# Serum metabolites of healthy male mice by untargeted positive-mode LC-MS

Blood was drawn by cardiac puncture from healthy, untreated male mice that served as the negative control in a colorectal cancer xenograft study. Serum was extracted with cold methanol and analysed by reversed-phase UHPLC coupled to a quadrupole time-of-flight mass spectrometer in positive electrospray mode. Metabolites were annotated by matching MS/MS spectra and retention times to a human metabolite library.

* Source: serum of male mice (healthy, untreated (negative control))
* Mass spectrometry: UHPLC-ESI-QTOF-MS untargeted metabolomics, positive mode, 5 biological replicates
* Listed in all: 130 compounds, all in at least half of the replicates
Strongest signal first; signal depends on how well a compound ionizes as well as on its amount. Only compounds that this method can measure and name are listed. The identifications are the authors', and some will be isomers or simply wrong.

* Acetylcarnitine
* Tryptophan
* Indole
* Uric acid
* Hypoxanthine
* Phenylalanine
* 5-Methylcytidine
* Inosine
* CAR 5:0
* Sphingosine
* Trimethylamine
* Isocitric acid
* Pantothenic acid
* Nutriacholic acid
* Cytidine
* Glycerophosphocholine
* Serotonin
* 3-Methylindole
* 2-Aminooctanoic acid
* Cytosine
* 3-Hexenedioic acid
* 5'-Methylthioadenosine
* Norleucine
* 2,4-Diaminobutyric acid
* Cortexolone
* Carnitine
* Betaine
* Leucine
* m-Cresol
* Taurocholic acid
* Sphinganine
* Pyroglutamic acid
* Methionine
* o-Tyrosine
* Octadecanedioic acid
* Deoxycytidine
* Linoleic acid
* Succinylacetone
* Urea
* 11alpha-Hydroxyprogesterone
* Arginine
* Riboflavin
* Valine
* Ribothymidine
* 2,3-Diaminopropionic acid
* Ethanolamine
* Benzoic acid
* Xanthosine
* 1-Methyladenosine
* Creatine
* Nicotinamide
* Hippuric acid
* Retinoic acid
* 3-Indolepropionic acid
* Adenine
* Myristic acid
* Uridine
* Heptadecanoic acid
* Thymine
* Uracil
* Naringenin
* Glutathione
* Indolelactic acid
* Thyroxine
* 7-Methylguanine
* Methylhippuric acid
* Canavanine
* Adenosine
* Phenol
* Octopamine
* Dodecanedioic acid
* Hydroxyindoleacetic acid
* 2,5-Furandicarboxylic acid
* 2-Hydroxyadenine
* Normetanephrine
* Kynurenine
* 4-Hydroxyproline
* Epicatechin
* Tyrosine
* Diaminopimelic acid
* trans-Aconitic acid
* N1-Acetylspermine
* Homovanillic acid
* AMP
* Alanine
* Tryptophanol
* Dimethylmalonic acid
* dUMP
* 3,4,5-Trimethoxycinnamic acid
* 4-Aminohippuric acid
* Glutamine
* 2-Methoxyestradiol
* 5-Hydroxytryptophan
* m-Coumaric acid
* Urocanic acid
* Indole-3-carboxylic acid
* 2-Hydroxyphenethylamine
* Kynurenic acid
* Tyramine
* Glycine
* DOPA
* 5-Methoxysalicylic acid
* N-Acetylphenylalanine
* 1-Methylhydantoin
* Acetoin
* Traumatic acid
* Pipecolic acid
* Pyruvaldehyde
* Hydroxyisocaproic acid
* 5-Methoxytryptophol
* Aspartylphenylalanine
* Fucose
* Saccharopine
* Phenylacetaldehyde
* 5-Aminolevulinic acid
* Acetone
* Daidzein
* Elaidic acid
* 6-Phosphogluconic acid
* Hematoporphyrin IX
* Proline
* Cinnamic acid
* Anserine
* cis-Aconitic acid
* Spermine
* Genistein
* 7-Ketocholesterol
* 7-Dehydrocholesterol
* D-Lysine
* Cortisol

Tryptophan, indole, acetylcarnitine and the purine breakdown products uric acid, hypoxanthine and inosine are among the strongest signals. Signal strength in positive-mode electrospray depends on how readily each compound ionizes, so the ranking is not a ranking of concentration. The soy isoflavones daidzein and genistein were detected and most likely come from the chow.